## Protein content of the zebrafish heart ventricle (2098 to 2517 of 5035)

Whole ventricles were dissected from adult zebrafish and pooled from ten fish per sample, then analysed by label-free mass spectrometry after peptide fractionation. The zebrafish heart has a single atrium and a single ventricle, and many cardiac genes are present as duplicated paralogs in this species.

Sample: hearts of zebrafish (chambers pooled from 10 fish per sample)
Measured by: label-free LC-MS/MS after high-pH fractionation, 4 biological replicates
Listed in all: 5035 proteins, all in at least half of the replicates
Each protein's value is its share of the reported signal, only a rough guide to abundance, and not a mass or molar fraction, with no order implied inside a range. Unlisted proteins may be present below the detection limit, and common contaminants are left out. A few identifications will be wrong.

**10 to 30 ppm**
ABCC1 (ATP-binding cassette, sub-family C (CFTR/MRP), member 1); acad11 (acyl-Coenzyme A dehydrogenase family, member 11); acot9.2 (acyl-CoA thioesterase 9, tandem duplicate 2); actl6a (actin-like 6A); actr10 (actin-related protein 10 homolog (S. cerevisiae)); adh8a (alcohol dehydrogenase 8a); adi1 (Acireductone dioxygenase); adob (2-aminoethanethiol (cysteamine) dioxygenase b).
adrm1 (adhesion regulating molecule 1); afg1la (lactation elevated 1a); agpat5 (1-acylglycerol-3-phosphate O-acyltransferase 5 (lysophosphatidic acid acyltransferase, epsilon)); ahr2 (aryl hydrocarbon receptor 2); aifm2 (apoptosis-inducing factor, mitochondrion-associated, 2); aimp2 (aminoacyl tRNA synthetase complex-interacting multifunctional protein 2); aldh16a1 (aldehyde dehydrogenase 16 family, member A1); aldh1l2 (aldehyde dehydrogenase 1 family, member L2).
ank2a (Uncharacterized protein); AP1M1 (adaptor-related protein complex 1, mu 1 subunit); arhgap35b (Rho GTPase activating protein 35b); arhgef1b (Rho guanine nucleotide exchange factor (GEF) 1b); arl3 (ADP-ribosylation factor-like protein 3); ARMC6 (armadillo repeat containing 6); arpc1b (actin related protein 2/3 complex, subunit 1B); arpp19a (cAMP-regulated phosphoprotein 19a).
as3mt (arsenic (+3 oxidation state) methyltransferase); atp6v0a1a (ATPase, H+ transporting, lysosomal V0 subunit a isoform 1a); atp6v1h (ATPase, H+ transporting, lysosomal, V1 subunit H); atpaf2 (ATP synthase mitochondrial F1 complex assembly factor 2); atxn2 (ataxin 2); atxn2l (ataxin 2-like); bag2 (BCL2-associated athanogene 2); banf1 (Barrier-to-autointegration factor).
bcl2l13 (BCL2-like 13 (apoptosis facilitator)); BOLA2 (bolA family member 2B); CABZ01067244.1 (presenilin associated, rhomboid-like); cacnb1 (calcium channel, voltage-dependent, beta 1 subunit); cad (carbamoyl-phosphate synthetase 2, aspartate transcarbamylase, and dihydroorotase); camsap1b (Calmodulin-regulated spectrin-associated protein 1-B); capg (capping protein (actin filament), gelsolin-like b); caprin1a (cell cycle associated protein 1a).
cars (cysteinyl-tRNA synthetase); cars2 (cysteinyl-tRNA synthetase 2, mitochondrial); casp3a (caspase 3, apoptosis-related cysteine protease a); cbx3a (chromobox homolog 3a (HP1 gamma homolog, Drosophila)); ccdc124 (Coiled-coil domain-containing protein 124); ccdc6a (coiled-coil domain containing 6a); cdk17 (cyclin-dependent kinase 16); cdv3 (Protein CDV3 homolog).
chchd3b (coiled-coil-helix-coiled-coil-helix domain containing 3); cmasa (cytidine monophosphate N-acetylneuraminic acid synthetase a); cnot1 (CCR4-NOT transcription complex, subunit 1); col1a1a (collagen, type I, alpha 1a); col1a1b (collagen, type I, alpha 1b); col4a1 (collagen, type IV, alpha 1); cope (coatomer protein complex, subunit epsilon); cops7a (COP9 constitutive photomorphogenic homolog subunit 7A).
cpne3 (copine III); CR753886.1 (Uncharacterized protein); crkl (v-crk sarcoma virus CT10 oncogene homolog (avian)-like); csk (c-src tyrosine kinase); cul2 (cullin 2); cul9 (Uncharacterized protein); CYP27A1 (cytochrome P450, family 27, subfamily A, polypeptide 1); dap3 (death associated protein 3).
dcaf6 (ddb1 and cul4 associated factor 6); dctn4 (dynactin 4); ddx39aa (DEAD (Asp-Glu-Ala-Asp) box polypeptide 39Aa); dfna5b (deafness, autosomal dominant 5); dhx9 (DEAH (Asp-Glu-Ala-His) box polypeptide 9); diablob (diablo, IAP-binding mitochondrial protein b); dip2ba (Disco-interacting protein 2 homolog B-A); dnaja3a (DnaJ (Hsp40) homolog, subfamily A, member 3A).
dnajb6a (DnaJ (Hsp40) homolog, subfamily B, member 6a); ece1 (endothelin converting enzyme 1); echdc2 (enoyl CoA hydratase domain containing 2); edc4 (enhancer of mRNA decapping 4); efhd1 (EF-hand domain family, member D1); eif3jb (eukaryotic translation initiation factor 3, subunit Jb); eif4e1c (eukaryotic translation initiation factor 4E family member 1c); eif4g3b (eukaryotic translation initiation factor 4 gamma, 3b).
emc2 (ER membrane protein complex subunit 2); eml2 (echinoderm microtubule associated protein like 2); ENSDARG00000032640 (pyridoxal (pyridoxine, vitamin B6) kinase); ENSDARG00000086496 (Uncharacterized protein); ENSDARG00000086611 (branched chain keto acid dehydrogenase E1, beta polypeptide); ENSDARG00000089996; ENSDARG00000090533 (twinfilin actin-binding protein 1); ENSDARP00000126089 (septin 12).
epb41l3b (erythrocyte membrane protein band 4.1-like 3b); erap1b (endoplasmic reticulum aminopeptidase 1); ewsr1b (Ewing sarcoma breakpoint region 1b); exoc4 (exocyst complex component 4); fars2 (phenylalanyl-tRNA synthetase 2, mitochondrial); faub (Finkel-Biskis-Reilly murine sarcoma virus (FBR-MuSV) ubiquitously expressed b); fbp1a (fructose-1,6-bisphosphatase 1a); fdps (farnesyl diphosphate synthase (farnesyl pyrophosphate synthetase, dimethylallyltranstransferase, geranyltranstransferase)).
fkbp2 (FK506 binding protein 2); FO082779.1 (Uncharacterized protein); fxn (frataxin); galm (galactose mutarotase); gapvd1 (GTPase activating protein and VPS9 domains 1); gc (group-specific component (vitamin D binding protein)); gclm (glutamate-cysteine ligase, modifier subunit); gfod2 (glucose-fructose oxidoreductase domain containing 2).
ggps1 (geranylgeranyl diphosphate synthase 1); git1 (G protein-coupled receptor kinase-interactor 1); GLB1L2 (galactosidase, beta 1-like 2); glg1a (golgi glycoprotein 1a); glrx2 (glutaredoxin 2); gls2b (glutaminase 2 (liver, mitochondrial)); gmppb (GDP-mannose pyrophosphorylase B); gnas (GNAS complex locus).
golga3 (golgi autoantigen, golgin subfamily a, 3); gpd1c (glycerol-3-phosphate dehydrogenase 1c); hgs (hepatocyte growth factor-regulated tyrosine kinase substrate); hmox2a (heme oxygenase (decycling) 2a); hn1b (hematological and neurological expressed 1b); hnrnpc (heterogeneous nuclear ribonucleoprotein C); hnrnpua (heterogeneous nuclear ribonucleoprotein Ua); hnrnpul1 (heterogeneous nuclear ribonucleoprotein U-like 1).
hsbp1b (heat shock factor binding protein 1b); hypk (huntingtin interacting protein K); ice1 (KIAA0947-like (H. sapiens)); ISCU (iron-sulfur cluster assembly enzyme); itga2.2 (integrin, alpha 2 (CD49B, alpha 2 subunit of VLA-2 receptor), duplicate 2); itgae.1 (integrin, alpha E (antigen CD103, human mucosal lymphocyte antigen 1); itgb2 (integrin, beta 2); jpt2 (hematological and neurological expressed 1-like).
kcnh6a (potassium voltage-gated channel, subfamily H (eag-related), member 6); kpna4 (karyopherin alpha 4 (importin alpha 3)); LACTB2 (lactamase, beta 2); lamb1a (laminin, beta 1a); lamtor3 (late endosomal/lysosomal adaptor, MAPK and MTOR activator 3); lancl2 (LanC lantibiotic synthetase component C-like 2 (bacterial)); larsa (leucyl-tRNA synthetase a); lcmt1 (leucine carboxyl methyltransferase 1).
LGALS3BP (lectin, galactoside-binding, soluble, 3 binding protein); lgmn (legumain); lmf2b (lipase maturation factor 2b); LOC562049 (formin binding protein 1); LOC572250 (calponin 1, basic, smooth muscle, b); lsm14aa (LSM14 homolog Aa (SCD6, S. cerevisiae)); lsm4 (LSM4 homolog, U6 small nuclear RNA associated (S. cerevisiae)); lsm6 (LSM6 homolog, U6 small nuclear RNA associated (S. cerevisiae)).
lypla1 (lysophospholipase I); lyrm4 (LYR motif-containing protein 4); lzic (Protein LZIC); m6pr (mannose-6-phosphate receptor (cation dependent)); map1lc3a (microtubule-associated protein 1 light chain 3 alpha); map2k2b (mitogen-activated protein kinase kinase 2b); mapk8b (mitogen-activated protein kinase 8b); marcksl1a (MARCKS-related protein 1-A).
matr3l1.1 (matrin 3-like 1.1); mcu (mitochondrial calcium uniporter); mesdc2 (mesoderm development candidate 2); mgll (monoglyceride lipase); mlec (malectin); mpp6a (membrane protein, palmitoylated 6a (MAGUK p55 subfamily member 6)); mrpl13 (mitochondrial ribosomal protein L13); mrpl19 (mitochondrial ribosomal protein L19).
mrpl2 (mitochondrial ribosomal protein L2); mrpl28 (mitochondrial ribosomal protein L28); mrpl30 (chromosome 2 open reading frame 15); mrpl41 (mitochondrial ribosomal protein L41); mrpl45 (mitochondrial ribosomal protein L45); mrpl48 (mitochondrial ribosomal protein L48); mrps23 (mitochondrial ribosomal protein S23); mrps28 (mitochondrial ribosomal protein S28).
mrps30 (mitochondrial ribosomal protein S30); mrps31 (mitochondrial ribosomal protein S31); mrps34 (mitochondrial ribosomal protein S34); mrps7 (mitochondrial ribosomal protein S7); mtdha (metadherin a); mtx1b (metaxin 1b); mydgf (chromosome 19 open reading frame 10); myh9a (myosin, heavy polypeptide 9a, non-muscle).
myl6 (myosin, light chain 6, alkali, smooth muscle and non-muscle); myo18aa (myosin XVIIIAa); naa15b (N(alpha)-acetyltransferase 15, NatA auxiliary subunit b); NARS2 (asparaginyl-tRNA synthetase 2, mitochondrial (putative)); nceh1a (neutral cholesterol ester hydrolase 1a); ncstn (nicastrin); ndrg3b (N-myc downstream regulated family member 3b); ndufaf5 (NADH dehydrogenase (ubiquinone) complex I, assembly factor 5).
nif3l1 (NIF3 NGG1 interacting factor 3-like 1 (S. cerevisiae)); NMI (N-myc (and STAT) interactor); nppb (Natriuretic peptide); nqo1 (NAD(P)H dehydrogenase, quinone 1); nup155 (nucleoporin 155); oplah (5-oxoprolinase (ATP-hydrolysing)); oxa1l (oxidase (cytochrome c) assembly 1-like); oxsr1b (oxidative-stress responsive 1b).
paics (phosphoribosylaminoimidazole carboxylase, phosphoribosylaminoimidazole succinocarboxamide synthetase); palm3 (paralemmin 3); papss2a (3-phosphoadenosine 5-phosphosulfate synthase 2a); pargb (poly (ADP-ribose) glycohydrolase, like); parvaa (parvin, alpha a); pdcd4a (programmed cell death 4a); PDE3B (phosphodiesterase 3B, cGMP-inhibited); pds5a (PDS5, regulator of cohesion maintenance, homolog A (S. cerevisiae)).
pea15 (phosphoprotein enriched in astrocytes 15); pfkfb4a (6-phosphofructo-2-kinase/fructose-2,6-biphosphatase 4); pgrmc1 (progesterone receptor membrane component 1); picalma (phosphatidylinositol binding clathrin assembly protein a); pip4k2aa (phosphatidylinositol-5-phosphate 4-kinase, type II, alpha a); plcb3 (phospholipase C, beta 3 (phosphatidylinositol-specific)); plgrkt (plasminogen receptor, C-terminal lysine transmembrane protein); polr2b (polymerase (RNA) II (DNA directed) polypeptide B).
polr2eb (polymerase (RNA) II (DNA directed) polypeptide E, b); ppme1 (protein phosphatase methylesterase 1); ppox (protoporphyrinogen oxidase); ppp1caa (protein phosphatase 1, catalytic subunit, alpha isoform a); ppp1r2 (protein phosphatase 1, regulatory (inhibitor) subunit 2); ppp2r4 (protein phosphatase 2A activator, regulatory subunit 4); ppp6c (protein phosphatase 6, catalytic subunit); prkcsh (protein kinase C substrate 80K-H).
prph (peripherin); psmd5 (proteasome (prosome, macropain) 26S subunit, non-ATPase, 5); psme3 (proteasome activator subunit 3); ptcd3 (pentatricopeptide repeat domain 3); ptgdsb.1 (prostaglandin D2 synthase b); ptgr2 (prostaglandin reductase 2); ptpmt1 (protein tyrosine phosphatase, mitochondrial 1); ptpn1 (protein tyrosine phosphatase, non-receptor type 1).
rab1aa; rabep1 (rabaptin, RAB GTPase binding effector protein 1); ralgapb (Ral GTPase activating protein, beta subunit (non-catalytic)); rasip1 (Ras interacting protein 1); rbb4l (retinoblastoma binding protein 4, like); rbpms2a (RNA-binding protein, mRNA-processing factor 2a); rela (v-rel reticuloendotheliosis viral oncogene homolog A); rnmt (mRNA cap guanine-N(7) methyltransferase).
rnpep (arginyl aminopeptidase (aminopeptidase B)); rpl36a (Large ribosomal subunit protein eL42); rras (related RAS viral (r-ras) oncogene homolog); sacm1lb (SAC1 suppressor of actin mutations 1-like b (yeast)); sae1 (SUMO-activating enzyme subunit 1); safb (scaffold attachment factor B); sbds (Shwachman-Bodian-Diamond syndrome); sco2 (SCO cytochrome oxidase deficient homolog 2 (yeast)).
sdk2b (sidekick homolog 2b (chicken)); sec22bb (SEC22 vesicle trafficking protein homolog B (S. cerevisiae), b); sec23ip (SEC23 interacting protein); sepw1 (selenoprotein W, 1); serpinh2; sf3a3 (splicing factor 3a, subunit 3); SH3D21; sh3gl1b (SH3-domain GRB2-like 1b).
si:ch211-222l21.1; si:ch211-233h19.2; si:ch73-27e22.8; si:dkey-108k21.21 (si:dkey-108k21.21); si:dkey-165n16.1 (si:dkey-165n16.1); si:dkey-261h17.1 (si:dkey-261h17.1); si:dkey-261m9.12 (si:dkey-261m9.12); si:dkey-27b3.2 (golgi phosphoprotein 3 (coat-protein)).
si:dkeyp-69e1.8 (si:dkeyp-69e1.8); sirt3 (sirtuin (silent mating type information regulation 2 homolog) 3 (S. cerevisiae)); slc25a13 (solute carrier family 25, member 13); slc25a3a (solute carrier family 25 (mitochondrial carrier); slc25a42 (solute carrier family 25, member 42); slc30a9 (Proton-coupled zinc antiporter SLC30A9, mitochondrial); smarcc1a (SWI/SNF related, matrix associated, actin dependent regulator of chromatin, subfamily c, member 1a); smim12 (Small integral membrane protein 12).
snap29 (synaptosomal-associated protein 29); sncga (synuclein, gamma a); snrnp70 (small nuclear ribonucleoprotein 70 (U1)); snrpb (small nuclear ribonucleoprotein polypeptides B and B1); snrpd3 (small nuclear ribonucleoprotein D3 polypeptide); SNRPG (small nuclear ribonucleoprotein polypeptide G); spcs2 (signal peptidase complex subunit 2 homolog (S. cerevisiae)); spg20b (spastic paraplegia 20b (Troyer syndrome)).
srm (spermidine synthase); srrt (Serrate RNA effector molecule homolog); srsf11 (serine/arginine-rich splicing factor 11); srsf2a (serine/arginine-rich splicing factor 2a); srsf3a (serine/arginine-rich splicing factor 3a); srsf5b (serine/arginine-rich splicing factor 5b); ssr1 (signal sequence receptor, alpha); ssr4 (signal sequence receptor, delta).
stard7 (StAR-related lipid transfer (START) domain containing 7); stk26 (serine/threonine protein kinase MST4); sumo1 (Small ubiquitin-related modifier 1); supv3l1 (suppressor of var1, 3-like 1 (S. cerevisiae)); TAMM41 (TAM41, mitochondrial translocator assembly and maintenance protein, homolog (S. cerevisiae)); tap1 (transporter 1, ATP-binding cassette, sub-family B (MDR/TAP)); tax1bp3 (Tax1 (human T-cell leukemia virus type I) binding protein 3); tbc1d4 (TBC1 domain family, member 4).
TCERG1 (Uncharacterized protein); tfam (transcription factor A, mitochondrial); tgfbi (transforming growth factor, beta-induced); thy1 (Thy-1 cell surface antigen); tigarb (chromosome 12 open reading frame 5); tjp2b (tight junction protein 2b (zona occludens 2)); tmed2 (transmembrane emp24 domain trafficking protein 2); tmem177 (Transmembrane protein 177).
tmem38a (Trimeric intracellular cation channel type A); tollip (toll interacting protein); tomm5 (translocase of outer mitochondrial membrane 5 homolog (yeast)); tpd52 (tumor protein D52); tprkb (EKC/KEOPS complex subunit TPRKB); trip12 (thyroid hormone receptor interactor 12); u2af1 (U2(RNU2) small nuclear RNA auxiliary factor 1); uba5 (ubiquitin-like modifier activating enzyme 5).
ube2kb (ubiquitin-conjugating enzyme E2Kb (UBC1 homolog, yeast)); ube3a (ubiquitin protein ligase E3A); ube4b (ubiquitination factor E4B, UFD2 homolog (S. cerevisiae)); ufd1l (ubiquitin fusion degradation 1-like); ufl1 (UFM1-specific ligase 1); umps (uridine monophosphate synthetase); usp10 (ubiquitin specific peptidase 10); vbp1 (von Hippel-Lindau binding protein 1).
vim (vimentin); vps26b (Vacuolar protein sorting-associated protein 26B); vps36 (vacuolar protein sorting 36 homolog (S. cerevisiae)); wars2 (tryptophanyl tRNA synthetase 2, mitochondrial); wdr44 (WD repeat domain 44); wu:fb62a02; xpo1b (exportin 1 (CRM1 homolog, yeast) b); yap1 (Transcriptional coactivator YAP1).
zc3h7b (zinc finger CCCH-type containing 7B); zgc:101566; zgc:101614 (guanine nucleotide binding protein (G protein), beta polypeptide 4b); zgc:153372; zgc:56576 (chromosome 14 open reading frame 166); zgc:77650 (ADP-ribosylation factor 5); zmpste24 (zinc metallopeptidase, STE24 homolog); zng1 (Zinc-regulated GTPase metalloprotein activator 1).

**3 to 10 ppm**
abi1a (abl-interactor 1a); actn3b (actinin alpha 3b); ahsa1l (AHA1, activator of heat shock protein ATPase homolog 1, like); alox5b.3 (arachidonate 5-lipoxygenase b, tandem duplicate 3); anks1b (ankyrin repeat and sterile alpha motif domain containing 1B); anxa1c (annexin A1c); asl (argininosuccinate lyase); atg3 (Ubiquitin-like-conjugating enzyme ATG3); atp6v0d1 (V-type proton ATPase subunit d 1); atp6v1c1a (V-type proton ATPase subunit C 1-A); bcs1l (Mitochondrial chaperone BCS1); bub3 (BUB3 budding uninhibited by benzimidazoles 3 homolog (yeast)); cabz01076234.2 (Uncharacterized protein); CAPN1 (calpain 1, (mu/I) large subunit); cdk5rap3 (CDK5 regulatory subunit associated protein 3); CECR5 (cat eye syndrome chromosome region, candidate 5); CHCHD5 (coiled-coil-helix-coiled-coil-helix domain containing 5); cltb (Uncharacterized protein).
crot (carnitine O-octanoyltransferase); csnk2b (Casein kinase II subunit beta); cttnbp2 (cortactin binding protein 2); cul4b (cullin 4B); dhrs7ca (Dehydrogenase/reductase SDR family member 7C-A); dmtn (dematin actin binding protein); DUSP27 (dual specificity phosphatase 27 (putative)); dynlt3 (dynein, light chain, Tctex-type 3); eif3m (Eukaryotic translation initiation factor 3 subunit M); eif5 (eukaryotic translation initiation factor 5); ENSDARG00000089393 (leucyl-tRNA synthetase 2, mitochondrial); erc1b (ELKS/RAB6-interacting/CAST family member 1b); faf1 (Fas associated factor 1); fam129ba (family with sequence similarity 129, member Ba); fi41d10 (tyrosyl-tRNA synthetase 2, mitochondrial); galk1 (galactokinase 1); gfpt1 (glutamine-fructose-6-phosphate transaminase 1); ghdc (GH3 domain containing).
gng12a (guanine nucleotide binding protein (G protein), gamma 12a); guk1a (guanylate kinase 1a); hmbsa (hydroxymethylbilane synthase a); hspb3 (heat shock protein, alpha-crystallin-related, b3); hyal2b (hyaluronoglucosaminidase 2); ITGB1BP2 (integrin beta 1 binding protein (melusin) 2); kdsr (3-ketodihydrosphingosine reductase); larp4aa (La ribonucleoprotein domain family, member 4Aa); LOC563316 (adaptor-related protein complex 3, beta 1 subunit); lrpap1 (low density lipoprotein receptor-related protein associated protein 1); mcts1 (malignant T cell amplified sequence 1); mff (mitochondrial fission factor); mrpl14 (Large ribosomal subunit protein uL14m); mrpl18 (mitochondrial ribosomal protein L18); mrpl20 (mitochondrial ribosomal protein L20); mrpl38 (mitochondrial ribosomal protein L38); mrpl9 (mitochondrial ribosomal protein L9); mrps26 (mitochondrial ribosomal protein S26).
myo1ca; nfkb2 (nuclear factor of kappa light polypeptide gene enhancer in B-cells 2, p49/p100); nudt8 (nudix (nucleoside diphosphate linked moiety X)-type motif 8); nudt9 (nudix (nucleoside diphosphate linked moiety X)-type motif 9); pabpn1 (poly(A) binding protein, nuclear 1); PAOX (polyamine oxidase (exo-N4-amino)); phyh (phytanoyl-CoA 2-hydroxylase); polr2a (polymerase (RNA) II (DNA directed) polypeptide A); porb (P450 (cytochrome) oxidoreductase); ppm1k (protein phosphatase 1K (PP2C domain containing)); ppp1r12b (protein phosphatase 1, regulatory subunit 12B); psap (prosaposin); ptgs1 (prostaglandin-endoperoxide synthase 1); rabep2 (rabaptin, RAB GTPase binding effector protein 2); rca2.1 (regulator of complement activation group 2 gene 1); rpe (ribulose-5-phosphate-3-epimerase); rps6ka1 (ribosomal protein S6 kinase a, polypeptide 1); seh1l (Nucleoporin SEH1).
sfxn4 (Sideroflexin-4); si:ch211-131k2.3; si:ch211-173d10.1 (histidine rich calcium binding protein); si:ch211-51e12.7; si:dkey-108k21.14 (si:dkey-108k21.14); smu1a (smu-1 suppressor of mec-8 and unc-52 homolog a (C. elegans)); snrpa (small nuclear ribonucleoprotein polypeptide A); snrpf (small nuclear ribonucleoprotein polypeptide F); snw1 (SNW domain containing 1); srsf9 (serine/arginine-rich splicing factor 9); steap4 (STEAP family member 4); stk3 (Serine/threonine-protein kinase 3); sumo2b (SMT3 suppressor of mif two 3 homolog 2b); supt5h (suppressor of Ty 5 homolog (S. cerevisiae)); supt6h (Transcription elongation factor SPT6); tm9sf2 (transmembrane 9 superfamily member 2); trappc12 (trafficking protein particle complex 12); uckl1b (uridine-cytidine kinase 1-like 1b).
usp24 (ubiquitin specific peptidase 24); zgc:172270.